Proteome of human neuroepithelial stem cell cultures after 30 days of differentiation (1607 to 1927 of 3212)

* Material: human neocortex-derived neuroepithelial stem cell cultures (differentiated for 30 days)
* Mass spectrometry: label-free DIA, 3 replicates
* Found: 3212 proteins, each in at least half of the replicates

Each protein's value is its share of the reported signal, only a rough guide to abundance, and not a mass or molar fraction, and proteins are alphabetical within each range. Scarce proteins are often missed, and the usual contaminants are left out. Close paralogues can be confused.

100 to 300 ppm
* ITGAV Integrin alpha-V
* NAT10 RNA cytidine acetyltransferase
* S100A13 Protein S100-A13

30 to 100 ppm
* ABCC1 Multidrug resistance-associated protein 1
* ABCE1 ATP-binding cassette sub-family E member 1
* ABCF1 ATP-binding cassette sub-family F member 1
* ABHD16A Phosphatidylserine lipase ABHD16A
* ACAA1 3-ketoacyl-CoA thiolase, peroxisomal
* ACAT2 Acetyl-CoA acetyltransferase, cytosolic
* ACBD5 Acyl-CoA-binding domain-containing protein 5
* ACLY ATP-citrate synthase
* ACO1 Cytoplasmic aconitate hydratase
* ACTBL2 Beta-actin-like protein 2
* ACTN2 Alpha-actinin-2
* ADAM9 Disintegrin and metalloproteinase domain-containing protein 9
* ADPRS ADP-ribosylhydrolase ARH3
* AGO2 Protein argonaute-2
* AIP AH receptor-interacting protein
* ALDH16A1 Aldehyde dehydrogenase family 16 member A1
* ALDH1B1 Aldehyde dehydrogenase X, mitochondrial
* ALG2 Alpha-1,3/1,6-mannosyltransferase ALG2
* ANP32D Acidic leucine-rich nuclear phosphoprotein 32 family member D
* AP1M2 AP-1 complex subunit mu-2
* APOOL MICOS complex subunit MIC27
* APPL1 DCC-interacting protein 13-alpha
* ARF5 ADP-ribosylation factor 5
* ARIH1 E3 ubiquitin-protein ligase ARIH1
* ARMC1 Armadillo repeat-containing protein 1
* ARPIN Arpin
* ASMTL Probable bifunctional dTTP/UTP pyrophosphatase/methyltransferase protein
* ASRGL1 Isoaspartyl peptidase/L-asparaginase
* ATAD3A ATPase family AAA domain-containing protein 3A
* ATG4B Cysteine protease ATG4B
* ATP1B2 Sodium/potassium-transporting ATPase subunit beta-2
* ATP5PB ATP synthase peripheral stalk subunit b, mitochondrial
* ATP6V1C1 V-type proton ATPase subunit C 1
* ATP6V1E2 V-type proton ATPase subunit E 2
* ATPAF2 ATP synthase mitochondrial F1 complex assembly factor 2
* BAG6 Large proline-rich protein BAG6
* BAX Apoptosis regulator BAX
* BPGM Bisphosphoglycerate mutase
* BPNT1 3'(2'),5'-bisphosphate nucleotidase 1
* BUD31 Protein BUD31 homolog
* CBFB Core-binding factor subunit beta
* CCDC124 Coiled-coil domain-containing protein 124
* CCDC6 Coiled-coil domain-containing protein 6
* CD151 CD151 antigen
* CDC42EP4 Cdc42 effector protein 4
* CDH2 Cadherin-2
* CDK11A Cyclin-dependent kinase 11A
* CDK5 Cyclin-dependent kinase 5
* CDK5RAP3 CDK5 regulatory subunit-associated protein 3
* CELSR1 Cadherin EGF LAG seven-pass G-type receptor 1
* CHORDC1 Cysteine and histidine-rich domain-containing protein 1
* CLASP1 CLIP-associating protein 1
* CLIC4 Chloride intracellular channel protein 4
* CNOT1 CCR4-NOT transcription complex subunit 1
* COL14A1 Collagen alpha-1(XIV) chain
* COL8A1 Collagen alpha-1(VIII) chain
* COPS4 COP9 signalosome complex subunit 4
* COPS5 COP9 signalosome complex subunit 5
* COPS7A COP9 signalosome complex subunit 7a
* COPS8 COP9 signalosome complex subunit 8
* COQ9 Ubiquinone biosynthesis protein COQ9, mitochondrial
* COX5B Cytochrome c oxidase subunit 5B, mitochondrial
* COX7A2L Cytochrome c oxidase subunit 7A2-like, mitochondrial
* CPSF3 Cleavage and polyadenylation specificity factor subunit 3
* CRKL Crk-like protein
* CSNK1E Casein kinase I isoform epsilon
* CTSZ Cathepsin Z
* CUL1 Cullin-1
* CUL4B Cullin-4B
* CYB5A Cytochrome b5
* CYB5R3 NADH-cytochrome b5 reductase 3
* DAP3 Small ribosomal subunit protein mS29
* DCTN4 Dynactin subunit 4
* DDX21 Nucleolar RNA helicase 2
* DDX24 ATP-dependent RNA helicase DDX24
* DDX46 Probable ATP-dependent RNA helicase DDX46
* DENR Density-regulated protein
* DHRS4L2 Dehydrogenase/reductase SDR family member 4-like 2
* DHX29 ATP-dependent RNA helicase DHX29
* DIDO1 Death-inducer obliterator 1
* DIS3 Exosome complex exonuclease RRP44
* DLG1 Disks large homolog 1
* DNAAF5 Dynein axonemal assembly factor 5
* DNAJC10 DnaJ homolog subfamily C member 10
* DNAJC11 DnaJ homolog subfamily C member 11
* DNAJC8 DnaJ homolog subfamily C member 8
* DNM1 Dynamin-1
* DSP Desmoplakin
* DST Dystonin
* DTNA Dystrobrevin alpha
* DUSP3 Dual specificity protein phosphatase 3
* DYNLT1 Dynein light chain Tctex-type 1
* ECI2 Enoyl-CoA delta isomerase 2
* EEFSEC Selenocysteine-specific elongation factor
* EIF3H Eukaryotic translation initiation factor 3 subunit H
* EIF5A Eukaryotic translation initiation factor 5A-1
* EML2 Echinoderm microtubule-associated protein-like 2
* EPPK1 Epiplakin
* ERI3 ERI1 exoribonuclease 3
* ERO1A ERO1-like protein alpha
* ETHE1 Persulfide dioxygenase ETHE1, mitochondrial
* EXOC1 Exocyst complex component 1
* EXOC2 Exocyst complex component 2
* EXOC3 Exocyst complex component 3
* FAF2 FAS-associated factor 2
* FAHD2A Oxaloacetate tautomerase FAHD2A, mitochondrial
* FAM120A Constitutive coactivator of PPAR-gamma-like protein 1
* FAM120B Constitutive coactivator of peroxisome proliferator-activated receptor gamma
* FARP1 FERM, ARHGEF and pleckstrin domain-containing protein 1
* FBXO22 F-box only protein 22
* FEN1 Flap endonuclease 1
* FKBP10 Peptidyl-prolyl cis-trans isomerase FKBP10
* FLAD1 FAD synthase
* FLII Protein flightless-1 homolog
* FOLR1 Folate receptor alpha
* FSTL1 Follistatin-related protein 1
* G3BP1 Ras GTPase-activating protein-binding protein 1
* GABARAPL2 Gamma-aminobutyric acid receptor-associated protein-like 2
* GAK Cyclin-G-associated kinase
* GAPVD1 GTPase-activating protein and VPS9 domain-containing protein 1
* GATD1 Glutamine amidotransferase-like class 1 domain-containing protein 1
* GCA Grancalcin
* GCC2 GRIP and coiled-coil domain-containing protein 2
* GDPD1 Lysophospholipase D GDPD1
* GFPT1 Glutamine--fructose-6-phosphate aminotransferase [isomerizing] 1
* GFPT2 Glutamine--fructose-6-phosphate aminotransferase [isomerizing] 2
* GGCT Gamma-glutamylcyclotransferase
* GLT8D1 Glycosyltransferase 8 domain-containing protein 1
* GLUL Glutamine synthetase
* GNAQ Guanine nucleotide-binding protein G(q) subunit alpha
* GNPAT Dihydroxyacetone phosphate acyltransferase
* GPAA1 GPI-anchor transamidase component GPAA1
* GSK3A Glycogen synthase kinase-3 alpha
* GSK3B Glycogen synthase kinase-3 beta
* HAT1 Histone acetyltransferase type B catalytic subunit
* HCFC1 Host cell factor 1
* HDAC6 Protein deacetylase HDAC6
* HEBP2 Heme-binding protein 2
* HK3 Hexokinase-3
* HMGB2 High mobility group protein B2
* HNRNPA0 Heterogeneous nuclear ribonucleoprotein A0
* HNRNPAB Heterogeneous nuclear ribonucleoprotein A/B
* HTRA2 Serine protease HTRA2, mitochondrial
* IFT172 Intraflagellar transport protein 172 homolog
* INA Alpha-internexin
* INPP5A Inositol polyphosphate-5-phosphatase A
* ISOC1 Isochorismatase domain-containing protein 1
* ITGB4 Integrin beta-4
* ITGB5 Integrin beta-5
* ITM2C Integral membrane protein 2C
* ITPA Inosine triphosphate pyrophosphatase
* KDSR 3-ketodihydrosphingosine reductase
* KIDINS220 Kinase D-interacting substrate of 220 kDa
* KLC1 Kinesin light chain 1
* LAMC1 Laminin subunit gamma-1
* LAMTOR1 Ragulator complex protein LAMTOR1
* LETM1 Mitochondrial proton/calcium exchanger protein
* LMAN2L VIP36-like protein
* LNPK Endoplasmic reticulum junction formation protein lunapark
* LRP1 Prolow-density lipoprotein receptor-related protein 1
* MAGED2 Melanoma-associated antigen D2
* MAN2B2 Epididymis-specific alpha-mannosidase
* MAP2K6 Dual specificity mitogen-activated protein kinase kinase 6
* MCU Calcium uniporter protein, mitochondrial
* MICOS10 MICOS complex subunit MIC10
* MIPEP Mitochondrial intermediate peptidase
* MMS19 MMS19 nucleotide excision repair protein homolog
* MPDU1 Mannose-P-dolichol utilization defect 1 protein
* MPDZ Multiple PDZ domain protein
* MPI Mannose-6-phosphate isomerase
* MPST 3-mercaptopyruvate sulfurtransferase
* MRE11 Double-strand break repair protein MRE11
* MRPL1 Large ribosomal subunit protein uL1m
* MRPL11 Large ribosomal subunit protein uL11m
* MRPL12 Large ribosomal subunit protein bL12m
* MRPL17 Large ribosomal subunit protein bL17m
* MRPL18 Large ribosomal subunit protein uL18m
* MRPL43 Large ribosomal subunit protein mL43
* MRPL44 Large ribosomal subunit protein mL44
* MRPL9 Large ribosomal subunit protein bL9m
* MRPS2 Small ribosomal subunit protein uS2m
* MRPS23 Small ribosomal subunit protein mS23
* MRPS30 Large ribosomal subunit protein mL65
* MSI2 RNA-binding protein Musashi homolog 2
* MTX1 Metaxin-1
* MYO1B Unconventional myosin-Ib
* NAT14 Probable N-acetyltransferase 14
* NDUFS7 NADH dehydrogenase [ubiquinone] iron-sulfur protein 7, mitochondrial
* NDUFS8 NADH dehydrogenase [ubiquinone] iron-sulfur protein 8, mitochondrial
* NEMF Ribosome quality control complex subunit NEMF
* NFIB Nuclear factor 1 B-type
* NLN Neurolysin, mitochondrial
* NRAS GTPase NRas
* NRDC Nardilysin
* NUMA1 Nuclear mitotic apparatus protein 1
* NUP133 Nuclear pore complex protein Nup133
* NUP98 Nuclear pore complex protein Nup98-Nup96
* NUTF2 Nuclear transport factor 2
* OGA Protein O-GlcNAcase
* OSCP1 Protein OSCP1
* P3H1 Prolyl 3-hydroxylase 1
* PALM Paralemmin-1
* PALS2 Protein PALS2
* PANK4 4'-phosphopantetheine phosphatase
* PCCA Propionyl-CoA carboxylase alpha chain, mitochondrial
* PCM1 Pericentriolar material 1 protein
* PDCD10 Programmed cell death protein 10
* PDLIM1 PDZ and LIM domain protein 1
* PDXK Pyridoxal kinase
* PELO Protein pelota homolog
* PIPOX Peroxisomal sarcosine oxidase
* PITPNB Phosphatidylinositol transfer protein beta isoform
* PITRM1 Presequence protease, mitochondrial
* PLAA Phospholipase A-2-activating protein
* PLP2 Proteolipid protein 2
* PODXL Podocalyxin
* POLR2C DNA-directed RNA polymerase II subunit RPB3
* PPIL1 Peptidyl-prolyl cis-trans isomerase-like 1
* PPP1CC Serine/threonine-protein phosphatase PP1-gamma catalytic subunit
* PPP2R2C Serine/threonine-protein phosphatase 2A 55 kDa regulatory subunit B gamma isoform
* PPP2R5E Serine/threonine-protein phosphatase 2A 56 kDa regulatory subunit epsilon isoform
* PRKCA Protein kinase C alpha type
* PRP4K Serine/threonine-protein kinase PRP4 homolog
* PRPF4 U4/U6 small nuclear ribonucleoprotein Prp4
* PRPF40A Pre-mRNA-processing factor 40 homolog A
* PRPSAP1 Phosphoribosyl pyrophosphate synthase-associated protein 1
* PTCD3 Small ribosomal subunit protein mS39
* PTGES2 Prostaglandin E synthase 2
* PTK2 Focal adhesion kinase 1
* PTPN11 Tyrosine-protein phosphatase non-receptor type 11
* RAB12 Ras-related protein Rab-12
* RAB21 Ras-related protein Rab-21
* RAB2B Ras-related protein Rab-2B
* RAB9A Ras-related protein Rab-9A
* RABL3 Rab-like protein 3
* RAP1B Ras-related protein Rap-1b
* RCN2 Reticulocalbin-2
* RER1 Protein RER1
* RFTN1 Raftlin
* RHOT1 Mitochondrial Rho GTPase 1
* RNMT mRNA cap guanine-N(7) methyltransferase
* RNPEP Aminopeptidase B
* RNPS1 RNA-binding protein with serine-rich domain 1
* RPS17 Small ribosomal subunit protein eS17
* RPS24 Small ribosomal subunit protein eS24
* RRAGC Ras-related GTP-binding protein C
* RRP9 U3 small nucleolar RNA-interacting protein 2
* SAR1B Small COPII coat GTPase SAR1B
* SART1 U4/U6.U5 tri-snRNP-associated protein 1
* SEC16A Protein transport protein Sec16A
* SELENOF Selenoprotein F
* SEPTIN5 Septin-5
* SH3GL1 Endophilin-A2
* SKIC2 Superkiller complex protein 2
* SLC12A2 Solute carrier family 12 member 2
* SLC30A1 Proton-coupled zinc antiporter SLC30A1
* SLC30A9 Proton-coupled zinc antiporter SLC30A9, mitochondrial
* SLC33A1 Acetyl-coenzyme A transporter 1
* SLC35B2 Adenosine 3'-phospho 5'-phosphosulfate transporter 1
* SLTM SAFB-like transcription modulator
* SMARCB1 SWI/SNF-related matrix-associated actin-dependent regulator of chromatin subfamily B member 1
* SMU1 WD40 repeat-containing protein SMU1
* SNX17 Sorting nexin-17
* SRM Spermidine synthase
* SRP14 Signal recognition particle 14 kDa protein
* SRRT Serrate RNA effector molecule homolog
* SRSF10 Serine/arginine-rich splicing factor 10
* SRSF2 Serine/arginine-rich splicing factor 2
* SRSF4 Serine/arginine-rich splicing factor 4
* STAMBP STAM-binding protein
* STON1 Stonin-1
* STX4 Syntaxin-4
* SYNGR2 Synaptogyrin-2
* TBCA Tubulin-specific chaperone A
* TCEA1 Transcription elongation factor A protein 1
* TCERG1 Transcription elongation regulator 1
* TCTN1 Tectonic-1
* THOP1 Thimet oligopeptidase
* THYN1 Thymocyte nuclear protein 1
* TIAL1 Nucleolysin TIAR
* TLN2 Talin-2
* TMCC1 Transmembrane and coiled-coil domains protein 1
* TMEM205 Transmembrane protein 205
* TMEM47 Transmembrane protein 47
* TMLHE Trimethyllysine dioxygenase, mitochondrial
* TNKS1BP1 182 kDa tankyrase-1-binding protein
* TNPO2 Transportin-2
* TOMM70 Mitochondrial import receptor subunit TOM70
* TOP1MT DNA topoisomerase I, mitochondrial
* TP53RK EKC/KEOPS complex subunit TP53RK
* TRMT10C tRNA methyltransferase 10 homolog C
* TRMT112 Multifunctional methyltransferase subunit TRM112-like protein
* TST Thiosulfate sulfurtransferase
* TUBG1 Tubulin gamma-1 chain
* TUBGCP2 Gamma-tubulin complex component 2
* TXNL1 Thioredoxin-like protein 1
* UBE2D2 Ubiquitin-conjugating enzyme E2 D2
* UBE2I SUMO-conjugating enzyme UBC9
* UBE2K Ubiquitin-conjugating enzyme E2 K
* UBXN6 UBX domain-containing protein 6
* UMPS Uridine 5'-monophosphate synthase
* UROD Uroporphyrinogen decarboxylase
* VAPB Vesicle-associated membrane protein-associated protein B/C
* VPS13A Intermembrane lipid transfer protein VPS13A
* VPS33A Vacuolar protein sorting-associated protein 33A
* VPS41 Vacuolar protein sorting-associated protein 41 homolog
* WASF2 Actin-binding protein WASF2
* WBP2 WW domain-binding protein 2
* WNK1 Serine/threonine-protein kinase WNK1
* XPNPEP1 Xaa-Pro aminopeptidase 1
* XPOT Exportin-T
* XRN2 5'-3' exoribonuclease 2
* YARS2 Tyrosine--tRNA ligase, mitochondrial
* YBX3 Y-box-binding protein 3
* YIF1B Protein YIF1B
* ZFPL1 Zinc finger protein-like 1
* ZMPSTE24 CAAX prenyl protease 1 homolog
* ZNF638 Zinc finger protein 638